**slc-25a46 SLC (SoLute Carrier) homolog in Caenorhabditis elegans**

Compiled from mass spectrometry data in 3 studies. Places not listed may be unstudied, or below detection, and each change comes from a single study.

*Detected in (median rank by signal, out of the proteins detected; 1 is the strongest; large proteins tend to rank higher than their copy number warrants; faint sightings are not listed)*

- whole organism  rank 2700 of 5300 (1 study)
- young adult  rank 3400 of 5400 (1 study)
- whole animal  rank 4100 of 6000 (1 study)